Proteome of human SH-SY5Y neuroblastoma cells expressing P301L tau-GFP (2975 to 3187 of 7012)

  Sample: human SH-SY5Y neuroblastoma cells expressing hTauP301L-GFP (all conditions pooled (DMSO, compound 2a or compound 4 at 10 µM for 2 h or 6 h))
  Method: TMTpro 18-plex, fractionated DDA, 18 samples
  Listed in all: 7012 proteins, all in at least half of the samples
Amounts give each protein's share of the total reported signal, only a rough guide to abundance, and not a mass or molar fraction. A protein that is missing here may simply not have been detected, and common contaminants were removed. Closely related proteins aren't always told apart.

{"rank": 2975, "symbol": "SZRD1", "share (ppm)": 40}
{"rank": 2976, "symbol": "GPATCH11", "share (ppm)": 40}
{"rank": 2977, "symbol": "OTULINL", "share (ppm)": 40}
{"rank": 2978, "symbol": "RHOT2", "share (ppm)": 40}
{"rank": 2979, "symbol": "STRIP1", "share (ppm)": 40}
{"rank": 2980, "symbol": "DHPS", "share (ppm)": 39}
{"rank": 2981, "symbol": "PCLAF", "share (ppm)": 39}
{"rank": 2982, "symbol": "SARS2", "share (ppm)": 39}
{"rank": 2983, "symbol": "WIPI2", "share (ppm)": 39}
{"rank": 2984, "symbol": "MGME1", "share (ppm)": 39}
{"rank": 2985, "symbol": "FYTTD1", "share (ppm)": 39}
{"rank": 2986, "symbol": "RPS6KA3", "share (ppm)": 39}
{"rank": 2987, "symbol": "TAX1BP1", "share (ppm)": 39}
{"rank": 2988, "symbol": "IDH3G", "share (ppm)": 39}
{"rank": 2989, "symbol": "MICAL3", "share (ppm)": 39}
{"rank": 2990, "symbol": "TPM2", "share (ppm)": 39}
{"rank": 2991, "symbol": "POLR3C", "share (ppm)": 39}
{"rank": 2992, "symbol": "COPS8", "share (ppm)": 39}
{"rank": 2993, "symbol": "CREB1", "share (ppm)": 39}
{"rank": 2994, "symbol": "METTL16", "share (ppm)": 39}
{"rank": 2995, "symbol": "GOLPH3", "share (ppm)": 39}
{"rank": 2996, "symbol": "TBC1D5", "share (ppm)": 39}
{"rank": 2997, "symbol": "DBT", "share (ppm)": 39}
{"rank": 2998, "symbol": "LEMD2", "share (ppm)": 39}
{"rank": 2999, "symbol": "SPOUT1", "share (ppm)": 39}
{"rank": 3000, "symbol": "CERS6", "share (ppm)": 39}
{"rank": 3001, "symbol": "FN3K", "share (ppm)": 39}
{"rank": 3002, "symbol": "ISL1", "share (ppm)": 39}
{"rank": 3003, "symbol": "NDUFB9", "share (ppm)": 39}
{"rank": 3004, "symbol": "RBM42", "share (ppm)": 39}
{"rank": 3005, "symbol": "AGAP3", "share (ppm)": 39}
{"rank": 3006, "symbol": "MAPRE2", "share (ppm)": 39}
{"rank": 3007, "symbol": "PRMT3", "share (ppm)": 39}
{"rank": 3008, "symbol": "PHF2", "share (ppm)": 39}
{"rank": 3009, "symbol": "OTUD6B", "share (ppm)": 39}
{"rank": 3010, "symbol": "LLGL1", "share (ppm)": 38}
{"rank": 3011, "symbol": "RTF2", "share (ppm)": 38}
{"rank": 3012, "symbol": "RNPS1", "share (ppm)": 38}
{"rank": 3013, "symbol": "PLPP6", "share (ppm)": 38}
{"rank": 3014, "symbol": "NDUFA13", "share (ppm)": 38}
{"rank": 3015, "symbol": "PIGT", "share (ppm)": 38}
{"rank": 3016, "symbol": "ANLN", "share (ppm)": 38}
{"rank": 3017, "symbol": "SLBP", "share (ppm)": 38}
{"rank": 3018, "symbol": "ACOT13", "share (ppm)": 38}
{"rank": 3019, "symbol": "CCNB1", "share (ppm)": 38}
{"rank": 3020, "symbol": "PIH1D1", "share (ppm)": 38}
{"rank": 3021, "symbol": "TMEM109", "share (ppm)": 38}
{"rank": 3022, "symbol": "CHML", "share (ppm)": 38}
{"rank": 3023, "symbol": "VPS26B", "share (ppm)": 38}
{"rank": 3024, "symbol": "LYPLAL1", "share (ppm)": 38}
{"rank": 3025, "symbol": "MSI1", "share (ppm)": 38}
{"rank": 3026, "symbol": "FAM114A2", "share (ppm)": 38}
{"rank": 3027, "symbol": "CCDC97", "share (ppm)": 38}
{"rank": 3028, "symbol": "GINS4", "share (ppm)": 38}
{"rank": 3029, "symbol": "OCIAD1", "share (ppm)": 38}
{"rank": 3030, "symbol": "RNF5", "share (ppm)": 38}
{"rank": 3031, "symbol": "MOV10", "share (ppm)": 38}
{"rank": 3032, "symbol": "VPS72", "share (ppm)": 38}
{"rank": 3033, "symbol": "RNASEH1", "share (ppm)": 38}
{"rank": 3034, "symbol": "SMC5", "share (ppm)": 38}
{"rank": 3035, "symbol": "PPIL4", "share (ppm)": 38}
{"rank": 3036, "symbol": "FAM76B", "share (ppm)": 38}
{"rank": 3037, "symbol": "LRRC41", "share (ppm)": 38}
{"rank": 3038, "symbol": "URI1", "share (ppm)": 38}
{"rank": 3039, "symbol": "TRAPPC3", "share (ppm)": 38}
{"rank": 3040, "symbol": "IMP3", "share (ppm)": 38}
{"rank": 3041, "symbol": "FDXR", "share (ppm)": 38}
{"rank": 3042, "symbol": "PRAF2", "share (ppm)": 38}
{"rank": 3043, "symbol": "HMG20A", "share (ppm)": 38}
{"rank": 3044, "symbol": "CELF3", "share (ppm)": 38}
{"rank": 3045, "symbol": "MRPL30", "share (ppm)": 38}
{"rank": 3046, "symbol": "TFAP2B", "share (ppm)": 38}
{"rank": 3047, "symbol": "TRIM46", "share (ppm)": 38}
{"rank": 3048, "symbol": "NFXL1", "share (ppm)": 38}
{"rank": 3049, "symbol": "CCDC91", "share (ppm)": 38}
{"rank": 3050, "symbol": "CACNA2D2", "share (ppm)": 37}
{"rank": 3051, "symbol": "PACS2", "share (ppm)": 37}
{"rank": 3052, "symbol": "FAM91A1", "share (ppm)": 37}
{"rank": 3053, "symbol": "UTP3", "share (ppm)": 37}
{"rank": 3054, "symbol": "SHOC2", "share (ppm)": 37}
{"rank": 3055, "symbol": "NT5C1A", "share (ppm)": 37}
{"rank": 3056, "symbol": "PATL1", "share (ppm)": 37}
{"rank": 3057, "symbol": "ARRB1", "share (ppm)": 37}
{"rank": 3058, "symbol": "STK24", "share (ppm)": 37}
{"rank": 3059, "symbol": "TRUB1", "share (ppm)": 37}
{"rank": 3060, "symbol": "NUDT4/NUDT4B", "share (ppm)": 37}
{"rank": 3061, "symbol": "CDC16", "share (ppm)": 37}
{"rank": 3062, "symbol": "CUTA", "share (ppm)": 37}
{"rank": 3063, "symbol": "SUGP1", "share (ppm)": 37}
{"rank": 3064, "symbol": "SDF2", "share (ppm)": 37}
{"rank": 3065, "symbol": "GTPBP1", "share (ppm)": 37}
{"rank": 3066, "symbol": "MAP7D3", "share (ppm)": 37}
{"rank": 3067, "symbol": "SCRN3", "share (ppm)": 37}
{"rank": 3068, "symbol": "YEATS4", "share (ppm)": 37}
{"rank": 3069, "symbol": "VIRMA", "share (ppm)": 37}
{"rank": 3070, "symbol": "MAGI1", "share (ppm)": 37}
{"rank": 3071, "symbol": "VASP", "share (ppm)": 37}
{"rank": 3072, "symbol": "CSNK1G1/CSNK1G2", "share (ppm)": 37}
{"rank": 3073, "symbol": "SSR1", "share (ppm)": 37}
{"rank": 3074, "symbol": "DHX29", "share (ppm)": 37}
{"rank": 3075, "symbol": "MAP1S", "share (ppm)": 37}
{"rank": 3076, "symbol": "ENDOG", "share (ppm)": 37}
{"rank": 3077, "symbol": "SMN1", "share (ppm)": 37}
{"rank": 3078, "symbol": "NCK1", "share (ppm)": 37}
{"rank": 3079, "symbol": "LDB1", "share (ppm)": 37}
{"rank": 3080, "symbol": "PEX19", "share (ppm)": 37}
{"rank": 3081, "symbol": "PPM1E", "share (ppm)": 37}
{"rank": 3082, "symbol": "POLR2J", "share (ppm)": 37}
{"rank": 3083, "symbol": "TPMT", "share (ppm)": 36}
{"rank": 3084, "symbol": "GATA3", "share (ppm)": 36}
{"rank": 3085, "symbol": "GGPS1", "share (ppm)": 36}
{"rank": 3086, "symbol": "PELP1", "share (ppm)": 36}
{"rank": 3087, "symbol": "IRF2BP2", "share (ppm)": 36}
{"rank": 3088, "symbol": "TFCP2", "share (ppm)": 36}
{"rank": 3089, "symbol": "PARG", "share (ppm)": 36}
{"rank": 3090, "symbol": "NAGK", "share (ppm)": 36}
{"rank": 3091, "symbol": "IGSF8", "share (ppm)": 36}
{"rank": 3092, "symbol": "GNAI2", "share (ppm)": 36}
{"rank": 3093, "symbol": "ABAT", "share (ppm)": 36}
{"rank": 3094, "symbol": "LAMTOR2", "share (ppm)": 36}
{"rank": 3095, "symbol": "NTPCR", "share (ppm)": 36}
{"rank": 3096, "symbol": "CMSS1", "share (ppm)": 36}
{"rank": 3097, "symbol": "RSRC1", "share (ppm)": 36}
{"rank": 3098, "symbol": "TOR1AIP2", "share (ppm)": 36}
{"rank": 3099, "symbol": "XPO6", "share (ppm)": 36}
{"rank": 3100, "symbol": "HSF1", "share (ppm)": 36}
{"rank": 3101, "symbol": "LAMTOR5", "share (ppm)": 36}
{"rank": 3102, "symbol": "UBR1", "share (ppm)": 36}
{"rank": 3103, "symbol": "MAPK8IP3", "share (ppm)": 36}
{"rank": 3104, "symbol": "MKLN1", "share (ppm)": 36}
{"rank": 3105, "symbol": "INTS11", "share (ppm)": 36}
{"rank": 3106, "symbol": "BABAM1", "share (ppm)": 36}
{"rank": 3107, "symbol": "FNTA", "share (ppm)": 36}
{"rank": 3108, "symbol": "MED17", "share (ppm)": 36}
{"rank": 3109, "symbol": "DMXL2", "share (ppm)": 36}
{"rank": 3110, "symbol": "NDUFA3", "share (ppm)": 36}
{"rank": 3111, "symbol": "COG2", "share (ppm)": 36}
{"rank": 3112, "symbol": "PHF23", "share (ppm)": 36}
{"rank": 3113, "symbol": "HIF1AN", "share (ppm)": 36}
{"rank": 3114, "symbol": "PHRF1", "share (ppm)": 36}
{"rank": 3115, "symbol": "TASOR", "share (ppm)": 36}
{"rank": 3116, "symbol": "DAXX", "share (ppm)": 36}
{"rank": 3117, "symbol": "KMT2A", "share (ppm)": 36}
{"rank": 3118, "symbol": "TBC1D13", "share (ppm)": 36}
{"rank": 3119, "symbol": "CCDC137", "share (ppm)": 36}
{"rank": 3120, "symbol": "PIK3R1", "share (ppm)": 36}
{"rank": 3121, "symbol": "PHACTR2", "share (ppm)": 36}
{"rank": 3122, "symbol": "ANKRD28", "share (ppm)": 36}
{"rank": 3123, "symbol": "COX20", "share (ppm)": 36}
{"rank": 3124, "symbol": "CHEK1", "share (ppm)": 35}
{"rank": 3125, "symbol": "PALM", "share (ppm)": 35}
{"rank": 3126, "symbol": "PPP1R9A", "share (ppm)": 35}
{"rank": 3127, "symbol": "PKN2", "share (ppm)": 35}
{"rank": 3128, "symbol": "POM121", "share (ppm)": 35}
{"rank": 3129, "symbol": "MRPL9", "share (ppm)": 35}
{"rank": 3130, "symbol": "ZNF346", "share (ppm)": 35}
{"rank": 3131, "symbol": "NDC1", "share (ppm)": 35}
{"rank": 3132, "symbol": "POGLUT1", "share (ppm)": 35}
{"rank": 3133, "symbol": "SLC39A7", "share (ppm)": 35}
{"rank": 3134, "symbol": "C8orf33", "share (ppm)": 35}
{"rank": 3135, "symbol": "CNTFR", "share (ppm)": 35}
{"rank": 3136, "symbol": "GFM2", "share (ppm)": 35}
{"rank": 3137, "symbol": "JPT1", "share (ppm)": 35}
{"rank": 3138, "symbol": "TTC8", "share (ppm)": 35}
{"rank": 3139, "symbol": "BCKDHA", "share (ppm)": 35}
{"rank": 3140, "symbol": "NECAP2", "share (ppm)": 35}
{"rank": 3141, "symbol": "NUCKS1", "share (ppm)": 35}
{"rank": 3142, "symbol": "MED8", "share (ppm)": 35}
{"rank": 3143, "symbol": "LY75/CD302", "share (ppm)": 35}
{"rank": 3144, "symbol": "ERCC6L", "share (ppm)": 35}
{"rank": 3145, "symbol": "ANXA4", "share (ppm)": 35}
{"rank": 3146, "symbol": "KIF5A", "share (ppm)": 35}
{"rank": 3147, "symbol": "BICD2", "share (ppm)": 35}
{"rank": 3148, "symbol": "PRKCI", "share (ppm)": 35}
{"rank": 3149, "symbol": "SYN1", "share (ppm)": 35}
{"rank": 3150, "symbol": "CHMP3", "share (ppm)": 35}
{"rank": 3151, "symbol": "MRPL3", "share (ppm)": 35}
{"rank": 3152, "symbol": "ORC2", "share (ppm)": 35}
{"rank": 3153, "symbol": "SHMT1", "share (ppm)": 35}
{"rank": 3154, "symbol": "GTF2E1", "share (ppm)": 35}
{"rank": 3155, "symbol": "SCYL2", "share (ppm)": 35}
{"rank": 3156, "symbol": "SNIP1", "share (ppm)": 35}
{"rank": 3157, "symbol": "ZNF787", "share (ppm)": 35}
{"rank": 3158, "symbol": "AGPAT5", "share (ppm)": 35}
{"rank": 3159, "symbol": "ATP2C1", "share (ppm)": 35}
{"rank": 3160, "symbol": "CHD3", "share (ppm)": 35}
{"rank": 3161, "symbol": "PTPN9", "share (ppm)": 34}
{"rank": 3162, "symbol": "EPN1", "share (ppm)": 34}
{"rank": 3163, "symbol": "COG4", "share (ppm)": 34}
{"rank": 3164, "symbol": "NOM1", "share (ppm)": 34}
{"rank": 3165, "symbol": "RRP15", "share (ppm)": 34}
{"rank": 3166, "symbol": "PPWD1", "share (ppm)": 34}
{"rank": 3167, "symbol": "ORC5", "share (ppm)": 34}
{"rank": 3168, "symbol": "CHD8", "share (ppm)": 34}
{"rank": 3169, "symbol": "RNF213", "share (ppm)": 34}
{"rank": 3170, "symbol": "CPOX", "share (ppm)": 34}
{"rank": 3171, "symbol": "IGFBPL1", "share (ppm)": 34}
{"rank": 3172, "symbol": "MED12", "share (ppm)": 34}
{"rank": 3173, "symbol": "POLR1F", "share (ppm)": 34}
{"rank": 3174, "symbol": "PLIN2", "share (ppm)": 34}
{"rank": 3175, "symbol": "MTMR6", "share (ppm)": 34}
{"rank": 3176, "symbol": "NOL8", "share (ppm)": 34}
{"rank": 3177, "symbol": "HIBADH", "share (ppm)": 34}
{"rank": 3178, "symbol": "TXNRD2", "share (ppm)": 34}
{"rank": 3179, "symbol": "SLC7A1", "share (ppm)": 34}
{"rank": 3180, "symbol": "EPHB2", "share (ppm)": 34}
{"rank": 3181, "symbol": "LRRFIP1", "share (ppm)": 34}
{"rank": 3182, "symbol": "HERC2", "share (ppm)": 34}
{"rank": 3183, "symbol": "POFUT1", "share (ppm)": 34}
{"rank": 3184, "symbol": "TAB1", "share (ppm)": 34}
{"rank": 3185, "symbol": "DCUN1D5", "share (ppm)": 34}
{"rank": 3186, "symbol": "TRAF2", "share (ppm)": 34}
{"rank": 3187, "symbol": "ATL1", "share (ppm)": 34}